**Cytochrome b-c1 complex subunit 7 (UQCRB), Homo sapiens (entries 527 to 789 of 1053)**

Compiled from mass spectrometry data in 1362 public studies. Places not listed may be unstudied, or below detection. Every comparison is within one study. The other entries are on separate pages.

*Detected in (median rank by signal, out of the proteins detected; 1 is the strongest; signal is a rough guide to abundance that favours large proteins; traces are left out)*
* intestinal epithelial cell monolayers — #1600 of 5500 (1 study)
* blood — #1300 of 3400 (1 study)
* stem cell-derived cardiomyocyte aggregates — #1400 of 4000 (1 study)
* OCI-AML3 cells — #1400 of 4300 (3 studies, 1100 to 1600)
* organotypic epidermis — #1800 of 6700 (1 study)
* tumor — #1700 of 6200 (1 study)
* N/TERT keratinocytes — #1500 of 4700 (1 study)
* skin — #1300 of 3400 (9 studies, middle half 1100 to 1700)
* H4 neuroglioma cells — #1300 of 3500 (1 study)
* monocytes — #1200 of 2900 (4 studies, 440 to 1500)
* bone marrow reticulocytes — #920 of 1700 (1 study)
* hepatic progenitor cells — #1300 of 3400 (1 study)
* iPSC-derived neuronal cells — #1900 of 7600 (1 study)
* SET-2 cells — #1700 of 5900 (1 study)
* C-28/I2 cells — #1400 of 3800 (1 study)
* femoral artery — #1300 of 3600 (1 study)
* MKL-1 cells (Homo sapiens with Merkel cell polyomavirus) — #1400 of 3900 (1 study)
* SGBS preadipocytes — #1100 of 2600 (1 study)
* temporal cortex — #1500 of 4800 (2 studies, 1100 to 2000)
* pelvis bone marrow — #1700 of 5500 (1 study)
* lung endothelial cells — #2100 of 8500 (1 study)
* SUP-T1 cells — #1200 of 2700 (2 studies, 1100 to 1300)
* ovary — #1300 of 3600 (2 studies, 1200 to 1500)
* skin-derived mast cells — #1400 of 4100 (1 study)
* KM12C cells — #1800 of 6800 (1 study)
* UM-UC-3 cells — #1400 of 4100 (2 studies, 1000 to 1900)
* OVSAHO cells — #1600 of 5000 (1 study)
* Flp-In 293 cells — #2000 of 7700 (1 study)
* Expi293F cells — #1300 of 3400 (1 study)
* proximal colon — #890 of 1600 (1 study)
* Caki-1 cells — #1300 of 3400 (1 study)
* 1BR3-hTERT cells — #1900 of 7400 (1 study)
* MOLT-4 cells — #1700 of 5600 (2 studies, 1500 to 1900)
* liver microtissues — #820 of 1300 (1 study)
* MD55A3 cells — #2000 of 7700 (1 study)
* WaGa cells (Homo sapiens with Merkel cell polyomavirus) — #1500 of 4200 (1 study)
* urothelial cells — #2000 of 7500 (1 study)
* skull — #1500 of 4200 (2 studies, 650 to 2300)
* H1688 cells — #1100 of 2200 (1 study)
* osteosarcoma cells — #1900 of 7100 (1 study)
* HFFF2 cells (Homo sapiens with Human betaherpesvirus 5) — #1900 of 6800 (1 study)
* cardiac endothelial cells — #2100 of 8400 (1 study)
* temporal lobe — #1400 of 3800 (1 study)
* bone marrow mesenchymal stromal cells — #1600 of 4800 (2 studies, 1500 to 1700)
* MOLT-16 cells — #1300 of 3400 (1 study)
* CD8+ CAR-T cells — #1800 of 6400 (1 study)
* HEK293A cells — #1500 of 4400 (1 study)
* NALM-6 cells — #2100 of 8100 (1 study)
* HBEC3-KT cells — #1600 of 4600 (1 study)
* endometrium — #1500 of 4000 (1 study)
* honeycomb cyst airway — #1400 of 3500 (1 study)
* A549-ACE2 cells (Homo sapiens with Severe acute respiratory syndrome-related coronavirus) — #1700 of 5700 (1 study)
* CaOV3 cells — #1600 of 5000 (1 study)
* kidney endothelial cells — #2100 of 8500 (1 study)
* UPMM3 cells — #1300 of 3200 (1 study)
* HCT-15 cells — #1800 of 5900 (2 studies, 240 to 3300)
* A549-ACE2 cells — #1800 of 5700 (3 studies, 1500 to 1900)
* Jurkat cells — #1800 of 6200 (17 studies, middle half 1300 to 2100)
* pancreatic stroma — #1000 of 2000 (1 study)
* PL-21 cells — #1800 of 5700 (1 study)
* Huh-7 Lunet cells — #1200 of 2700 (1 study)
* IGROV1 cells — #1700 of 5200 (1 study)
* induced neurons — #1900 of 6700 (4 studies, 1300 to 2000)
* P12-ICHIKAWA cells — #1400 of 3300 (1 study)
* DLD-1 cells — #1500 of 3800 (7 studies, 760 to 1600)
* dermis — #1200 of 2500 (2 studies, 930 to 1400)
* lung — #1600 of 4700 (7 studies, 710 to 2100)
* OPM-2 cells — #2100 of 8100 (1 study)
* craniopharyngioma — #1400 of 3600 (1 study)
* urothelial cells (Homo sapiens with BK polyomavirus) — #2000 of 7500 (1 study)
* A549-ACE2 cells (Homo sapiens with Severe acute respiratory syndrome coronavirus 2) — #1800 of 5700 (3 studies, 1600 to 1800)
* pluripotent stem cells — #1800 of 5600 (1 study)
* SK-N-BE(2) cells (Homo sapiens with Human alphaherpesvirus 3) — #1800 of 5600 (1 study)
* cortical neurons — #1100 of 2200 (1 study)
* pancreatic cancer cells — #1900 of 6300 (3 studies, 660 to 2300)
* liver endothelial cells — #2200 of 8400 (1 study)
* Burkitt lymphoma tumor — #1700 of 4900 (1 study)
* NCI-H1568 cells — #2000 of 7200 (1 study)
* ChiPS4 cells — #1500 of 3900 (1 study)
* HMEC-1 cells — #1400 of 3300 (1 study)
* myospheres — #1200 of 2500 (1 study)
* pancreatic β-like cell spheroids — #1200 of 2400 (1 study)
* astrocytes — #1700 of 4800 (2 studies, 700 to 2600)
* HPAC cells — #1200 of 2400 (3 studies, 1100 to 1500)
* ovarian carcinoma — #1600 of 4400 (1 study)
* SW1463 cells — #2300 of 8600 (1 study)
* cancer-associated fibroblasts — #2000 of 6700 (2 studies, 1200 to 2800)
* iPSC-derived astrocytes (Homo sapiens with JC polyomavirus) — #2100 of 7600 (1 study)
* Capan-2 cells — #1200 of 2400 (3 studies, 980 to 1500)
* brain microvascular endothelial cells — #1700 of 4900 (5 studies, 1100 to 1800)
* adipose tissue mast cells — #1300 of 3000 (1 study)
* cultured breast cell line — #2000 of 6900 (1 study)
* brain endothelial cells — #2300 of 8500 (1 study)
* HPAF-II cells — #1300 of 2700 (3 studies, 530 to 1700)
* trophoblast stem cells — #1800 of 5200 (2 studies, 1300 to 2200)
* HAP1 cells — #2100 of 7100 (10 studies, middle half 1300 to 2800)
* MIA PaCa-2 cells — #1900 of 6100 (9 studies, middle half 1700 to 2100)
* CCRF-CEM cells — #1500 of 3600 (1 study)
* epithelium overlying fibroblastic foci — #1200 of 2500 (1 study)
* UT-7 cells — #1900 of 5900 (1 study)
* LM3 cells — #1800 of 5300 (1 study)
* HFFF2 cells — #2000 of 6700 (1 study)
* NT2-D1 cells — #1700 of 4800 (1 study)
* ARPE-19 cells — #2000 of 6600 (2 studies)
* LS180 cells — #2600 of 11000 (1 study)
* HPNE cells — #1800 of 4900 (1 study)
* MDA-MB-231-LM2 cells — #1900 of 5600 (1 study)
* iPSC-derived neurons — #2100 of 6800 (6 studies, 560 to 4800)
* NIH:OVCAR-3 cells — #1800 of 4900 (1 study)
* HCA2 fibroblasts — #1100 of 2000 (1 study)
* RT-112 cells — #1300 of 2600 (1 study)
* H1792 cells — #1400 of 2900 (1 study)
* outer annulus fibrosus — #990 of 1500 (1 study)
* bone marrow mesenchymal stem cells — #1900 of 5500 (2 studies, 1600 to 2100)
* distal colon — #1000 of 1600 (1 study)
* RPTEC/TERT1 cells — #1500 of 3300 (2 studies, 1100 to 1900)
* coronary artery endothelial cells — #1800 of 4700 (3 studies, 830 to 2000)
* Mono-Mac-6 cells — #2000 of 6000 (1 study)
* mesenchymal stem cells — #1800 of 4800 (4 studies, 790 to 2600)
* brain organoids (Homo sapiens with Oropouche virus) — #1900 of 5200 (1 study)
* BPH1 cells — #1000 of 1600 (1 study)
* thyroid — #1200 of 2000 (2 studies, 820 to 1500)
* lung alveoli — #1100 of 1700 (1 study)
* aortic endothelial cells — #2000 of 6100 (2 studies, 2000 to 2100)
* brainstem — #1700 of 4000 (1 study)
* U937 cells — #1900 of 5400 (6 studies, 1200 to 2700)
* neutrophils — #1500 of 3100 (4 studies, 1300 to 1900)
* low-density neutrophils — #1500 of 3200 (1 study)
* semen — #1100 of 1800 (1 study)
* synovial membrane — #2200 of 7000 (1 study)
* LN-18 cells — #1300 of 2300 (1 study)
* ovarian clear cell carcinoma cells — #2100 of 6100 (1 study)
* HL-60 cells — #2000 of 5500 (4 studies, 450 to 3700)
* CD8+ T cells — #1400 of 2800 (2 studies, 910 to 1900)
* MO3.13 cells — #1500 of 3100 (1 study)
* small airway — #1400 of 2600 (1 study)
* HFF-1 cells — #1800 of 4700 (4 studies, 1200 to 2600)
* mural thrombus — #1100 of 1700 (1 study)
* myotubes — #1600 of 3700 (2 studies, 1500 to 1800)
* glioma stem cells — #2200 of 7000 (3 studies, 1900 to 3700)
* cervical squamous cell carcinoma cells — #2100 of 6300 (1 study)
* thrombus — #1300 of 2300 (1 study)
* OV81.2 cells — #2300 of 7200 (1 study)
* PEER cells — #1600 of 3400 (1 study)
* BJ-5ta cells — #2200 of 6400 (1 study)
* AGS cells — #2000 of 5300 (3 studies, 1600 to 2100)
* SNU-387 cells — #2200 of 6300 (2 studies, 1200 to 3200)
* DAOY cells — #2100 of 5900 (2 studies, 1700 to 2500)
* blood outgrowth endothelial cells — #2500 of 8300 (1 study)
* COR-L24 cells — #2500 of 8500 (1 study)
* skeletal muscle myotubes — #1600 of 3600 (1 study)
* naive pluripotent stem cells — #1800 of 4300 (1 study)
* ABC-1 cells — #1600 of 3300 (1 study)
* gingival fibroblasts (Homo sapiens with Human alphaherpesvirus 1) — #2000 of 5200 (1 study)
* HPB-ALL cells — #1600 of 3200 (1 study)
* foreskin fibroblasts — #2000 of 5100 (2 studies, 1400 to 2500)
* myoblasts (Homo sapiens with Zika virus) — #1600 of 3300 (1 study)
* retina — #1800 of 4100 (2 studies, 660 to 2900)
* BxPC-3 cells — #1600 of 3400 (2 studies, 1500 to 1700)
* lymphoblastoid cells — #1700 of 3600 (2 studies, 1500 to 1900)
* pancreatic tumor stroma — #1200 of 1900 (1 study)
* induced regulatory T cells — #1700 of 3500 (1 study)
* MKN cells — #1300 of 2200 (1 study)
* ES-2 cells — #2000 of 4800 (1 study)
* bone marrow mesenchymal progenitor cells — #1700 of 3500 (1 study)
* blood neutrophils — #1800 of 3900 (8 studies, middle half 1400 to 2000)
* myoblasts — #1700 of 3400 (1 study)
* Hep3B2.1-7 cells — #2300 of 6600 (1 study)
* bronchial epithelial cells (Homo sapiens with Severe acute respiratory syndrome coronavirus 2) — #2100 of 5400 (1 study)
* articular chondrocytes — #2400 of 7200 (1 study)
* UMRC-2 cells — #1400 of 2400 (1 study)
* patient-derived tumoroids — #2300 of 6600 (1 study)
* GSC456 glioblastoma stem cells — #2400 of 7000 (1 study)
* podocytes — #1500 of 2700 (2 studies, 1400 to 1500)
* Tig120 fibroblasts — #1700 of 3500 (1 study)
* iPS cells — #1800 of 3800 (4 studies, 1200 to 2200)
* sputum — #1500 of 2600 (1 study)
* prostate tumor orthograft (Homo sapiens with Mus musculus) — #1600 of 3000 (1 study)
* hTERT RPE-1 cells — #2400 of 7100 (3 studies, 2000 to 3800)
* Ishikawa cells — #1800 of 3900 (1 study)
* RS4;11 cells — #2200 of 5800 (1 study)
* OCI cells — #1600 of 2900 (1 study)
* MM6 cells — #2200 of 5900 (1 study)
* Hs 578T cells — #2200 of 5600 (2 studies, 1300 to 3100)
* vertebra bone marrow — #2100 of 5400 (1 study)
* bronchial epithelial cells (Homo sapiens with Severe acute respiratory syndrome-related coronavirus) — #2100 of 5400 (1 study)
* HFFF-TERT fibroblasts — #2400 of 6900 (2 studies, 2100 to 2800)
* NCI-H292 cells — #2300 of 6000 (1 study)
* lymph node — #1300 of 2000 (1 study)
* UPMM2 cells — #1600 of 3000 (1 study)
* carotid atherosclerotic plaque — #1600 of 3000 (2 studies, 1000 to 2200)
* H9 embryonic stem cells — #2000 of 4600 (1 study)
* medulla oblongata — #1600 of 2900 (1 study)
* oocytes — #1300 of 1900 (1 study)
* MEL202 R625G-DEG cells — #2600 of 7900 (1 study)
* fibroblasts (Homo sapiens with Murine respirovirus) — #2500 of 7300 (1 study)
* glioblastoma stem cells — #1600 of 2900 (2 studies, 1600 to 1700)
* OCI-Ly1 cells — #2700 of 7900 (1 study)
* cardiac fibroblasts — #1700 of 3200 (2 studies, 1400 to 2000)
* infrarenal aorta — #1500 of 2300 (1 study)
* 1411H cells — #1400 of 2100 (1 study)
* SKOV3-IP1 cells — #2400 of 6300 (1 study)
* C1R cells — #1400 of 2200 (1 study)
* LOUCY cells — #1800 of 3600 (1 study)
* HFFF-TERT fibroblasts (Homo sapiens with Vaccinia virus) — #2600 of 6900 (2 studies, 2200 to 2900)
* HFFF-TERT fibroblasts (Homo sapiens with human cytomegalovirus) — #2300 of 5800 (1 study)
* activated CD4+ T cells — #1800 of 3400 (1 study)
* 2102Ep cells — #1800 of 3200 (1 study)
* fibroblastic foci — #1600 of 2700 (1 study)
* cancer cell lines — #2600 of 6900 (2 studies)
* CFPAC-1 cells — #1400 of 2100 (1 study)
* dentate gyrus — #2200 of 4900 (1 study)
* JeKo-1 cells — #2400 of 5500 (1 study)
* SNU-423 cells — #2600 of 6600 (1 study)
* HEK293T cells (Homo sapiens with Severe acute respiratory syndrome coronavirus 2) — #2300 of 5200 (1 study)
* LN-229 cells — #1700 of 2900 (1 study)
* monocytes (Homo sapiens with Zika virus) — #1700 of 2800 (1 study)
* LS174T cells — #2200 of 4700 (2 studies, 1300 to 3200)
* triple-negative breast cancer cells — #1500 of 2300 (1 study)
* H226 cells — #1800 of 3100 (1 study)
* UPMD2 cells — #1900 of 3200 (1 study)
* tear fluid — #1900 of 3200 (2 studies, 1800 to 2000)
* MDA-MB-468 cells — #2500 of 5600 (5 studies, 1000 to 2700)
* embryoid bodies — #2800 of 7200 (1 study)
* SCaBER cells — #2500 of 5400 (1 study)
* CHME3 cells — #2100 of 3800 (1 study)
* OMM2.3 cells — #1900 of 3300 (1 study)
* T2 cells — #2300 of 4700 (1 study)
* endothelial cells — #2200 of 4300 (1 study)
* RERF-LC-KJ cells — #2000 of 3300 (1 study)
* HFF-1 cells (Homo sapiens with Monkeypox virus) — #1900 of 3000 (1 study)
* CHLA-266 cells — #1800 of 2700 (1 study)
* 92-1 cells — #1900 of 2900 (1 study)
* THP-1 macrophages (Homo sapiens with Vaccinia virus) — #3000 of 7200 (1 study)
* CD8+ T cell clones — #1900 of 2800 (1 study)
* 3D bone model — #2100 of 3300 (1 study)
* NCI-H1650 cells — #2100 of 3300 (1 study)
* A673 cells — #2800 of 5900 (2 studies, 2200 to 3500)
* differentiated neurons — #2100 of 3200 (1 study)
* tumor pericytes — #2800 of 5600 (1 study)
* bone marrow stromal stem cells — #2300 of 3700 (1 study)
* pluripotent stem cell-derived neurons — #2500 of 4100 (1 study)
* thoracic aorta — #3400 of 6800 (1 study)
* RCC4 cells — #3300 of 6300 (1 study)
* iPSC-derived myoblasts — #3100 of 5700 (1 study)
* DU145 cells — #3300 of 6200 (2 studies, 2900 to 3700)
* midbrain organoids — #2800 of 4400 (2 studies, 1400 to 4200)
* intermediate monocytes — #2700 of 4100 (1 study)
* LS1034 cells — #3700 of 7900 (1 study)
* JJN-3 cells — #3900 of 8400 (1 study)
* D283 Med cells — #4200 of 9600 (1 study)
* mesangial cells — #3600 of 6800 (1 study)
* EGI-1 cells — #3300 of 5800 (1 study)
* TIG-3 cells — #3600 of 6700 (1 study)
* placenta barrier model — #4100 of 7000 (1 study)
* OECM-1 cells — #4000 of 6700 (1 study)
* NCI-H929 cells — #4600 of 8500 (1 study)
* lymphoma cell lines — #5000 of 9100 (1 study)
* LM2 cells — #4700 of 7400 (1 study)

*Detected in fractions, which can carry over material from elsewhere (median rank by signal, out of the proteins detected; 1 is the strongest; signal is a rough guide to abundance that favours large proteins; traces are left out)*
* U2OS cells, mitochondria-enriched membranes — #46 of 3900 (1 study)
* neuroblastoma xenograft, plasma membrane — #89 of 4300 (1 study)
* U2OS cells, mitochondrial membranes — #84 of 3600 (1 study)
* K562 cells, mitochondria — #83 of 3100 (1 study)